Myosin-11 (MYH11) in Sus scrofa

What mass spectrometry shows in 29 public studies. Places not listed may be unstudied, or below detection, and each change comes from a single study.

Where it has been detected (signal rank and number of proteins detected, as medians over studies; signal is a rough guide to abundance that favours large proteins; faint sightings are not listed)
- jejunum (Sus scrofa domesticus with Porcine epidemic diarrhea virus)  #3 of 1300 (1 study)
- jejunum  #4 of 1300 (1 study)
- lung lower lobe  #10 of 3200 (1 study)
- endometrium  #13 of 5100 (1 study)
- lung upper lobe  #15 of 2900 (1 study)
- lung  #60 of 4200 (2 studies, 33 to 88)
- lung  #93 of 4600 (1 study)
- stomach fundus  #69 of 2400 (1 study)
- proximal colon  #88 of 3500 (1 study)
- breast  #71 of 2200 (1 study)
- stomach pylorus  #85 of 3000 (1 study)
- duodenum  #110 of 3500 (1 study)
- distal colon  #120 of 3200 (1 study)
- jejunum  #150 of 3500 (1 study)
- glomerulus  #110 of 1400 (1 study)
- cecum  #190 of 3500 (1 study)
- kidney  #210 of 3300 (1 study)
- ileum  #400 of 3300 (1 study)
- cerebral cortex  #520 of 4600 (1 study)
- caudate nucleus  #600 of 5100 (1 study)
- liver  #710 of 3700 (2 studies, 570 to 840)
- longissimus dorsi muscle  #850 of 5100 (1 study)
- IPEC-J2 cells  #660 of 2000 (1 study)
- airway leukocytes  #740 of 2400 (1 study)
- heart left ventricle  #830 of 2400 (2 studies, 760 to 900)
- right ventricle  #1200 of 5000 (1 study)
- oocytes  #720 of 1700 (1 study)
- fermented sausage (Sus scrofa with Lactococcus lactis)  #790 of 1900 (1 study)
- skeletal muscle  #1100 of 3000 (1 study)
- heart  #960 of 2400 (1 study)
- IPEC-J2 cells (Sus scrofa with Salmonella enterica)  #920 of 2100 (1 study)
- right atrium  #1500 of 5200 (1 study)
- left atrium  #1600 of 5200 (1 study)
- left ventricle  #1600 of 5000 (1 study)
- granulosa cells  #1500 of 3700 (2 studies, 730 to 2300)
- pancreas  #2900 of 6500 (2 studies, 1700 to 4200)

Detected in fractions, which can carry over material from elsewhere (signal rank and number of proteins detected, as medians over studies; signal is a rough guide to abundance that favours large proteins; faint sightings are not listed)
- stomach, extracellular matrix  #5 of 560 (1 study)
- stomach, decellularized extracellular matrix  #4 of 310 (1 study)
- breast, decellularized extracellular matrix  #34 of 1300 (1 study)
- esophagus, decellularized extracellular matrix  #16 of 93 (1 study)
- small intestine, extracellular matrix  #94 of 700 (1 study)
- small intestine, decellularized extracellular matrix  #67 of 320 (1 study)
- gastric parietal cells, tubulovesicles  #640 of 2400 (1 study)

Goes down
- abdominal sepsis with early APRV vs sham laparotomy [blood plasma of female Yorkshire pigs depleted of abundant proteins, 36 h into the experiment]: 3.5x (n=4)